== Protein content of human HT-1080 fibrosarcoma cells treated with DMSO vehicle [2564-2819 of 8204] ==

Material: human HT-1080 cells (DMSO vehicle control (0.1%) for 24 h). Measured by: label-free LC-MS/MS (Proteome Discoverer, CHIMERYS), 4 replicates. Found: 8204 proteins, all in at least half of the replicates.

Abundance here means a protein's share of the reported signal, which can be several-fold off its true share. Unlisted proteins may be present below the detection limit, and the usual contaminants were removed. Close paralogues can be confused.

2564. VMA21 Vacuolar ATPase assembly integral membrane protein VMA21 [Q3ZAQ7]; 42 ppm
2565. ABHD11 sn-1-specific diacylglycerol lipase ABHD11 [Q8NFV4]; 42 ppm
2566. IFIT5 Interferon-induced protein with tetratricopeptide repeats 5 [Q13325]; 42 ppm
2567. TRIM24 Transcription intermediary factor 1-alpha [O15164]; 42 ppm
2568. RCN3 Reticulocalbin-3 [Q96D15]; 42 ppm
2569. UROD Uroporphyrinogen decarboxylase [P06132]; 42 ppm
2570. L3HYPDH Trans-3-hydroxy-L-proline dehydratase [Q96EM0]; 42 ppm
2571. GNPNAT1 Glucosamine 6-phosphate N-acetyltransferase [Q96EK6]; 42 ppm
2572. NHERF2 Na(+)/H(+) exchange regulatory cofactor NHE-RF2 [Q15599]; 42 ppm
2573. ARID1B AT-rich interactive domain-containing protein 1B [Q8NFD5]; 42 ppm
2574. DHODH Dihydroorotate dehydrogenase (quinone), mitochondrial [Q02127]; 42 ppm
2575. ERLEC1 Endoplasmic reticulum lectin 1 [Q96DZ1]; 42 ppm
2576. CADM1 Cell adhesion molecule 1 [Q9BY67]; 42 ppm
2577. STAG1 Cohesin subunit SA-1 [Q8WVM7]; 42 ppm
2578. ATP6AP2 Renin receptor [O75787]; 42 ppm
2579. MPHOSPH10 U3 small nucleolar ribonucleoprotein protein MPP10 [O00566]; 42 ppm
2580. TRAPPC4 Trafficking protein particle complex subunit 4 [Q9Y296]; 42 ppm
2581. PRIM2 DNA primase large subunit [P49643]; 42 ppm
2582. AFG2B ATPase family gene 2 protein homolog B [Q9BVQ7]; 42 ppm
2583. ACY1 Aminoacylase-1 [Q03154]; 41 ppm
2584. SH3GLB1 Endophilin-B1 [Q9Y371]; 41 ppm
2585. HIP1R Huntingtin-interacting protein 1-related protein [O75146]; 41 ppm
2586. TUBGCP3 Gamma-tubulin complex component 3 [Q96CW5]; 41 ppm
2587. TIMM21 Mitochondrial import inner membrane translocase subunit Tim21 [Q9BVV7]; 41 ppm
2588. DDX55 ATP-dependent RNA helicase DDX55 [Q8NHQ9]; 41 ppm
2589. UPF2 Regulator of nonsense transcripts 2 [Q9HAU5]; 41 ppm
2590. TOMM5 Mitochondrial import receptor subunit TOM5 homolog [Q8N4H5]; 41 ppm
2591. SLC6A15 Sodium-dependent neutral amino acid transporter B(0)AT2 [Q9H2J7]; 41 ppm
2592. UBXN1 UBX domain-containing protein 1 [Q04323]; 41 ppm
2593. GATB Glutamyl-tRNA(Gln) amidotransferase subunit B, mitochondrial [O75879]; 41 ppm
2594. MTX1 Metaxin-1 [Q13505]; 41 ppm
2595. XPC DNA repair protein complementing XP-C cells [Q01831]; 41 ppm
2596. MAP1S Microtubule-associated protein 1S [Q66K74]; 41 ppm
2597. EED Polycomb protein EED [O75530]; 41 ppm
2598. MOB1B MOB kinase activator 1B [Q7L9L4]; 41 ppm
2599. NOSIP Nitric oxide synthase-interacting protein [Q9Y314]; 41 ppm
2600. UBE2S Ubiquitin-conjugating enzyme E2 S [Q16763]; 41 ppm
2601. ILKAP Integrin-linked kinase-associated serine/threonine phosphatase 2C [Q9H0C8]; 41 ppm
2602. NDUFA4 Cytochrome c oxidase subunit NDUFA4 [O00483]; 41 ppm
2603. FYCO1 FYVE and coiled-coil domain-containing protein 1 [Q9BQS8]; 41 ppm
2604. CNOT9 CCR4-NOT transcription complex subunit 9 [Q92600]; 41 ppm
2605. MGME1 Mitochondrial genome maintenance exonuclease 1 [Q9BQP7]; 41 ppm
2606. NDUFB6 NADH dehydrogenase [ubiquinone] 1 beta subcomplex subunit 6 [O95139]; 41 ppm
2607. DUSP12 Dual specificity protein phosphatase 12 [Q9UNI6]; 41 ppm
2608. NACC1 Nucleus accumbens-associated protein 1 [Q96RE7]; 41 ppm
2609. PRCP Lysosomal Pro-X carboxypeptidase [P42785]; 41 ppm
2610. CDC123 Translation initiation factor eIF2 assembly protein [O75794]; 41 ppm
2611. POGLUT2 Protein O-glucosyltransferase 2 [Q6UW63]; 41 ppm
2612. KIF14 Kinesin-like protein KIF14 [Q15058]; 41 ppm
2613. LPCAT1 Lysophosphatidylcholine acyltransferase 1 [Q8NF37]; 41 ppm
2614. PIGU GPI-anchor transamidase component PIGU [Q9H490]; 41 ppm
2615. IMP3 U3 small nucleolar ribonucleoprotein protein IMP3 [Q9NV31]; 41 ppm
2616. ZNF148 Zinc finger protein 148 [Q9UQR1]; 41 ppm
2617. SMC5 Structural maintenance of chromosomes protein 5 [Q8IY18]; 41 ppm
2618. RBM7 RNA-binding protein 7 [Q9Y580]; 41 ppm
2619. YTHDF3 YTH domain-containing family protein 3 [Q7Z739]; 41 ppm
2620. CDC23 Cell division cycle protein 23 homolog [Q9UJX2]; 41 ppm
2621. CHD3 Chromodomain-helicase-DNA-binding protein 3 [Q12873]; 41 ppm
2622. MFN2 Mitofusin-2 [O95140]; 41 ppm
2623. MRC2 C-type mannose receptor 2 [Q9UBG0]; 40 ppm
2624. NDUFAF7 Protein arginine methyltransferase NDUFAF7, mitochondrial [Q7L592]; 40 ppm
2625. KIDINS220 Kinase D-interacting substrate of 220 kDa [Q9ULH0]; 40 ppm
2626. GYG1 Glycogenin-1 [P46976]; 40 ppm
2627. UBXN4 UBX domain-containing protein 4 [Q92575]; 40 ppm
2628. ATOX1 Copper transport protein ATOX1 [O00244]; 40 ppm
2629. SCO1 Protein SCO1 homolog, mitochondrial [O75880]; 40 ppm
2630. MRPL28 Large ribosomal subunit protein bL28m [Q13084]; 40 ppm
2631. GTF3C5 General transcription factor 3C polypeptide 5 [Q9Y5Q8]; 40 ppm
2632. SURF6 Surfeit locus protein 6 [O75683]; 40 ppm
2633. YY1 Transcriptional repressor protein YY1 [P25490]; 40 ppm
2634. RDH14 Retinol dehydrogenase 14 [Q9HBH5]; 40 ppm
2635. PRIM1 DNA primase small subunit [P49642]; 40 ppm
2636. TLN2 Talin-2 [Q9Y4G6]; 40 ppm
2637. ARMCX3 Armadillo repeat-containing X-linked protein 3 [Q9UH62]; 40 ppm
2638. LSM12 Protein LSM12 [Q3MHD2]; 40 ppm
2639. UBE2V2 Ubiquitin-conjugating enzyme E2 variant 2 [Q15819]; 40 ppm
2640. PARVA Alpha-parvin [Q9NVD7]; 40 ppm
2641. EOGT EGF domain-specific O-linked N-acetylglucosamine transferase [Q5NDL2]; 40 ppm
2642. DLG5 Disks large homolog 5 [Q8TDM6]; 40 ppm
2643. PPP2R1B Serine/threonine-protein phosphatase 2A 65 kDa regulatory subunit A beta isoform [P30154]; 40 ppm
2644. ITPR1 Inositol 1,4,5-trisphosphate-gated calcium channel ITPR1 [Q14643]; 40 ppm
2645. PPP1R10 Serine/threonine-protein phosphatase 1 regulatory subunit 10 [Q96QC0]; 40 ppm
2646. CYB5R1 NADH-cytochrome b5 reductase 1 [Q9UHQ9]; 40 ppm
2647. MGA MAX gene-associated protein [Q8IWI9]; 40 ppm
2648. WASL Actin nucleation-promoting factor WASL [O00401]; 40 ppm
2649. ARL2 ADP-ribosylation factor-like protein 2 [P36404]; 40 ppm
2650. EIF2AK4 eIF-2-alpha kinase GCN2 [Q9P2K8]; 40 ppm
2651. GAK Cyclin-G-associated kinase [O14976]; 40 ppm
2652. ENO2 Gamma-enolase [P09104]; 40 ppm
2653. TMTC3 Protein O-mannosyl-transferase TMTC3 [Q6ZXV5]; 40 ppm
2654. NME2 Nucleoside diphosphate kinase B [P22392]; 40 ppm
2655. LAMP2 Lysosome-associated membrane glycoprotein 2 [P13473]; 40 ppm
2656. TRMT1 tRNA (guanine(26)-N(2))-dimethyltransferase [Q9NXH9]; 40 ppm
2657. NELFA Negative elongation factor A [Q9H3P2]; 40 ppm
2658. GTF2F1 General transcription factor IIF subunit 1 [P35269]; 40 ppm
2659. SNX27 Sorting nexin-27 [Q96L92]; 40 ppm
2660. CTAG1A Cancer/testis antigen 1 [P78358]; 40 ppm
2661. EIF2D Eukaryotic translation initiation factor 2D [P41214]; 40 ppm
2662. TCIRG1 V-type proton ATPase 116 kDa subunit a 3 [Q13488]; 40 ppm
2663. COL12A1 Collagen alpha-1(XII) chain [Q99715]; 40 ppm
2664. COG4 Conserved oligomeric Golgi complex subunit 4 [Q9H9E3]; 39 ppm
2665. CPT1A Carnitine O-palmitoyltransferase 1, liver isoform [P50416]; 39 ppm
2666. ELP2 Elongator complex protein 2 [Q6IA86]; 39 ppm
2667. PLBD2 Putative phospholipase B-like 2 [Q8NHP8]; 39 ppm
2668. HOOK3 Protein Hook homolog 3 [Q86VS8]; 39 ppm
2669. MRPS15 Small ribosomal subunit protein uS15m [P82914]; 39 ppm
2670. MELTF Melanotransferrin [P08582]; 39 ppm
2671. PIGK GPI-anchor transamidase [Q92643]; 39 ppm
2672. DTX3L E3 ubiquitin-protein ligase DTX3L [Q8TDB6]; 39 ppm
2673. DCTN3 Dynactin subunit 3 [O75935]; 39 ppm
2674. APOL2 Apolipoprotein L2 [Q9BQE5]; 39 ppm
2675. DCK Deoxycytidine kinase [P27707]; 39 ppm
2676. UCK2 Uridine-cytidine kinase 2 [Q9BZX2]; 39 ppm
2677. QDPR Dihydropteridine reductase [P09417]; 39 ppm
2678. VPS13A Intermembrane lipid transfer protein VPS13A [Q96RL7]; 39 ppm
2679. BICRAL BRD4-interacting chromatin-remodeling complex-associated protein-like [Q6AI39]; 39 ppm
2680. SPCS1 Signal peptidase complex subunit 1 [Q9Y6A9]; 39 ppm
2681. UBE2D2 Ubiquitin-conjugating enzyme E2 D2 [P62837]; 39 ppm
2682. ZFPL1 Zinc finger protein-like 1 [O95159]; 39 ppm
2683. SLC12A2 Solute carrier family 12 member 2 [P55011]; 39 ppm
2684. TOR1B Torsin-1B [O14657]; 39 ppm
2685. FNDC3A Fibronectin type-III domain-containing protein 3A [Q9Y2H6]; 39 ppm
2686. LRWD1 Leucine-rich repeat and WD repeat-containing protein 1 [Q9UFC0]; 39 ppm
2687. PHIP PH-interacting protein [Q8WWQ0]; 39 ppm
2688. RABGGTB Geranylgeranyl transferase type-2 subunit beta [P53611]; 39 ppm
2689. SHCBP1 SHC SH2 domain-binding protein 1 [Q8NEM2]; 39 ppm
2690. MRPS25 Small ribosomal subunit protein mS25 [P82663]; 39 ppm
2691. MRPS16 Small ribosomal subunit protein bS16m [Q9Y3D3]; 39 ppm
2692. SLC27A4 Long-chain fatty acid transport protein 4 [Q6P1M0]; 39 ppm
2693. STK39 STE20/SPS1-related proline-alanine-rich protein kinase [Q9UEW8]; 39 ppm
2694. SUMF2 Inactive C-alpha-formylglycine-generating enzyme 2 [Q8NBJ7]; 39 ppm
2695. MOB4 MOB-like protein phocein [Q9Y3A3]; 39 ppm
2696. PAK4 Serine/threonine-protein kinase PAK 4 [O96013]; 39 ppm
2697. NAGK N-acetyl-D-glucosamine kinase [Q9UJ70]; 39 ppm
2698. PRPSAP2 Phosphoribosyl pyrophosphate synthase-associated protein 2 [O60256]; 39 ppm
2699. CTNNAL1 Alpha-catulin [Q9UBT7]; 38 ppm
2700. PDXDC1 Pyridoxal-dependent decarboxylase domain-containing protein 1 [Q6P996]; 38 ppm
2701. PRKAG1 5'-AMP-activated protein kinase subunit gamma-1 [P54619]; 38 ppm
2702. FRG1 Protein FRG1 [Q14331]; 38 ppm
2703. RAB11B Ras-related protein Rab-11B [Q15907]; 38 ppm
2704. CRYBG1 Beta/gamma crystallin domain-containing protein 1 [Q9Y4K1]; 38 ppm
2705. COIL Coilin [P38432]; 38 ppm
2706. ZC3H4 Zinc finger CCCH domain-containing protein 4 [Q9UPT8]; 38 ppm
2707. AAK1 AP2-associated protein kinase 1 [Q2M2I8]; 38 ppm
2708. NUDCD3 NudC domain-containing protein 3 [Q8IVD9]; 38 ppm
2709. BNIP1 Vesicle transport protein SEC20 [Q12981]; 38 ppm
2710. GTF2B Transcription initiation factor IIB [Q00403]; 38 ppm
2711. CHID1 Chitinase domain-containing protein 1 [Q9BWS9]; 38 ppm
2712. EPS8L2 Epidermal growth factor receptor kinase substrate 8-like protein 2 [Q9H6S3]; 38 ppm
2713. TIMM9 Mitochondrial import inner membrane translocase subunit Tim9 [Q9Y5J7]; 38 ppm
2714. PSMD10 26S proteasome non-ATPase regulatory subunit 10 [O75832]; 38 ppm
2715. POLR1G DNA-directed RNA polymerase I subunit RPA34 [O15446]; 38 ppm
2716. NDUFA6 NADH dehydrogenase [ubiquinone] 1 alpha subcomplex subunit 6 [P56556]; 38 ppm
2717. VCPIP1 Deubiquitinating protein VCPIP1 [Q96JH7]; 38 ppm
2718. CCDC22 Coiled-coil domain-containing protein 22 [O60826]; 38 ppm
2719. SURF1 Surfeit locus protein 1 [Q15526]; 38 ppm
2720. SRP19 Signal recognition particle 19 kDa protein [P09132]; 38 ppm
2721. DHRS4 Dehydrogenase/reductase SDR family member 4 [Q9BTZ2]; 38 ppm
2722. SPC24 Kinetochore protein Spc24 [Q8NBT2]; 38 ppm
2723. BTAF1 TATA-binding protein-associated factor 172 [O14981]; 38 ppm
2724. TTC4 Tetratricopeptide repeat protein 4 [O95801]; 38 ppm
2725. GORASP2 Golgi reassembly-stacking protein 2 [Q9H8Y8]; 38 ppm
2726. PPP2R5D Serine/threonine-protein phosphatase 2A 56 kDa regulatory subunit delta isoform [Q14738]; 38 ppm
2727. GAS6 Growth arrest-specific protein 6 [Q14393]; 38 ppm
2728. USP13 Ubiquitin carboxyl-terminal hydrolase 13 [Q92995]; 38 ppm
2729. SDC4 Syndecan-4 [P31431]; 38 ppm
2730. ANKZF1 tRNA endonuclease ANKZF1 [Q9H8Y5]; 38 ppm
2731. ADAM17 Disintegrin and metalloproteinase domain-containing protein 17 [P78536]; 38 ppm
2732. SLC38A2 Sodium-coupled neutral amino acid symporter 2 [Q96QD8]; 38 ppm
2733. ERC1 ELKS/Rab6-interacting/CAST family member 1 [Q8IUD2]; 38 ppm
2734. SCPEP1 Retinoid-inducible serine carboxypeptidase [Q9HB40]; 38 ppm
2735. GHITM Growth hormone-inducible transmembrane protein [Q9H3K2]; 38 ppm
2736. RAB35 Ras-related protein Rab-35 [Q15286]; 38 ppm
2737. COG7 Conserved oligomeric Golgi complex subunit 7 [P83436]; 38 ppm
2738. ALG2 Alpha-1,3/1,6-mannosyltransferase ALG2 [Q9H553]; 38 ppm
2739. OSBPL11 Oxysterol-binding protein-related protein 11 [Q9BXB4]; 38 ppm
2740. ANO6 Anoctamin-6 [Q4KMQ2]; 38 ppm
2741. USP34 Ubiquitin carboxyl-terminal hydrolase 34 [Q70CQ2]; 38 ppm
2742. YTHDC2 3'-5' RNA helicase YTHDC2 [Q9H6S0]; 38 ppm
2743. RAB11A Ras-related protein Rab-11A [P62491]; 38 ppm
2744. S100A11 Protein S100-A11 [P31949]; 38 ppm
2745. TM9SF1 Transmembrane 9 superfamily member 1 [O15321]; 38 ppm
2746. IPO11 Importin-11 [Q9UI26]; 37 ppm
2747. ERCC2 General transcription and DNA repair factor IIH helicase subunit XPD [P18074]; 37 ppm
2748. SMARCA2 SWI/SNF-related matrix-associated actin-dependent regulator of chromatin subfamily A member 2 [P51531]; 37 ppm
2749. USP8 Ubiquitin carboxyl-terminal hydrolase 8 [P40818]; 37 ppm
2750. CASK Peripheral plasma membrane protein CASK [O14936]; 37 ppm
2751. GOPC Golgi-associated PDZ and coiled-coil motif-containing protein [Q9HD26]; 37 ppm
2752. RAB11FIP5 Rab11 family-interacting protein 5 [Q9BXF6]; 37 ppm
2753. GMPPB Mannose-1-phosphate guanylyltransferase catalytic subunit beta [Q9Y5P6]; 37 ppm
2754. SEC24A Protein transport protein Sec24A [O95486]; 37 ppm
2755. CCNK Cyclin-K [O75909]; 37 ppm
2756. ATAD2 ATPase family AAA domain-containing protein 2 [Q6PL18]; 37 ppm
2757. ACADSB Short/branched chain specific acyl-CoA dehydrogenase, mitochondrial [P45954]; 37 ppm
2758. MPDZ Multiple PDZ domain protein [O75970]; 37 ppm
2759. MRPL58 Large ribosomal subunit protein mL62 [Q14197]; 37 ppm
2760. HMMR Hyaluronan mediated motility receptor [O75330]; 37 ppm
2761. TMEM87A Transmembrane protein 87A [Q8NBN3]; 37 ppm
2762. NOL8 Nucleolar protein 8 [Q76FK4]; 37 ppm
2763. HMGB3 High mobility group protein B3 [O15347]; 37 ppm
2764. ERH Enhancer of rudimentary homolog [P84090]; 37 ppm
2765. RBM19 Probable RNA-binding protein 19 [Q9Y4C8]; 37 ppm
2766. FOCAD Focadhesin [Q5VW36]; 37 ppm
2767. ARID2 AT-rich interactive domain-containing protein 2 [Q68CP9]; 37 ppm
2768. LRRC8C Volume-regulated anion channel subunit LRRC8C [Q8TDW0]; 37 ppm
2769. SLX9 Ribosome biogenesis protein SLX9 homolog [Q9NSI2]; 37 ppm
2770. USP3 Ubiquitin carboxyl-terminal hydrolase 3 [Q9Y6I4]; 37 ppm
2771. FTO Alpha-ketoglutarate-dependent dioxygenase FTO [Q9C0B1]; 37 ppm
2772. MRM3 rRNA methyltransferase 3, mitochondrial [Q9HC36]; 37 ppm
2773. DTD1 D-aminoacyl-tRNA deacylase 1 [Q8TEA8]; 37 ppm
2774. LTV1 Protein LTV1 homolog [Q96GA3]; 37 ppm
2775. STXBP1 Syntaxin-binding protein 1 [P61764]; 37 ppm
2776. S100A16 Protein S100-A16 [Q96FQ6]; 37 ppm
2777. CLASP2 CLIP-associating protein 2 [O75122]; 36 ppm
2778. RPTOR Regulatory-associated protein of mTOR [Q8N122]; 36 ppm
2779. RRM2B Ribonucleoside-diphosphate reductase subunit M2 B [Q7LG56]; 36 ppm
2780. REEP5 Receptor expression-enhancing protein 5 [Q00765]; 36 ppm
2781. RFTN1 Raftlin [Q14699]; 36 ppm
2782. MIX23 Protein MIX23 [Q4VC31]; 36 ppm
2783. NELFCD Negative elongation factor C/D [Q8IXH7]; 36 ppm
2784. NKTR NK-tumor recognition protein [P30414]; 36 ppm
2785. ANAPC5 Anaphase-promoting complex subunit 5 [Q9UJX4]; 36 ppm
2786. KPNA6 Importin subunit alpha-7 [O60684]; 36 ppm
2787. DCTN4 Dynactin subunit 4 [Q9UJW0]; 36 ppm
2788. NDRG3 Protein NDRG3 [Q9UGV2]; 36 ppm
2789. XIAP E3 ubiquitin-protein ligase XIAP [P98170]; 36 ppm
2790. RTN1 Reticulon-1 [Q16799]; 36 ppm
2791. CANT1 Soluble calcium-activated nucleotidase 1 [Q8WVQ1]; 36 ppm
2792. KANK2 KN motif and ankyrin repeat domain-containing protein 2 [Q63ZY3]; 36 ppm
2793. WDR6 tRNA (34-2'-O)-methyltransferase regulator WDR6 [Q9NNW5]; 36 ppm
2794. GPX1 Glutathione peroxidase 1 [P07203]; 36 ppm
2795. SBNO1 Protein strawberry notch homolog 1 [A3KN83]; 36 ppm
2796. RAB27B Ras-related protein Rab-27B [O00194]; 36 ppm
2797. RPS6KA3 Ribosomal protein S6 kinase alpha-3 [P51812]; 36 ppm
2798. LNPK Endoplasmic reticulum junction formation protein lunapark [Q9C0E8]; 36 ppm
2799. DHX57 Putative ATP-dependent RNA helicase DHX57 [Q6P158]; 36 ppm
2800. YRDC Threonylcarbamoyl-AMP synthase [Q86U90]; 36 ppm
2801. PPP1R8 Nuclear inhibitor of protein phosphatase 1 [Q12972]; 36 ppm
2802. SEMA7A Semaphorin-7A [O75326]; 36 ppm
2803. KCNMA1 Calcium-activated potassium channel subunit alpha-1 [Q12791]; 36 ppm
2804. KIF22 Kinesin-like protein KIF22 [Q14807]; 36 ppm
2805. PCCA Propionyl-CoA carboxylase alpha chain, mitochondrial [P05165]; 36 ppm
2806. GOLM1 Golgi membrane protein 1 [Q8NBJ4]; 36 ppm
2807. ITCH E3 ubiquitin-protein ligase Itchy homolog [Q96J02]; 36 ppm
2808. CEP131 Centrosomal protein of 131 kDa [Q9UPN4]; 36 ppm
2809. CHTF18 Chromosome transmission fidelity protein 18 homolog [Q8WVB6]; 36 ppm
2810. ECSIT Evolutionarily conserved signaling intermediate in Toll pathway, mitochondrial [Q9BQ95]; 36 ppm
2811. PTMS Parathymosin [P20962]; 36 ppm
2812. TMA16 Translation machinery-associated protein 16 [Q96EY4]; 36 ppm
2813. STX4 Syntaxin-4 [Q12846]; 36 ppm
2814. AK6 Adenylate kinase isoenzyme 6 [Q9Y3D8]; 36 ppm
2815. CDK7 Cyclin-dependent kinase 7 [P50613]; 36 ppm
2816. TFB1M Dimethyladenosine transferase 1, mitochondrial [Q8WVM0]; 36 ppm
2817. GNA11 Guanine nucleotide-binding protein subunit alpha-11 [P29992]; 35 ppm
2818. EDEM3 ER degradation-enhancing alpha-mannosidase-like protein 3 [Q9BZQ6]; 35 ppm
2819. RTCA RNA 3'-terminal phosphate cyclase [O00442]; 35 ppm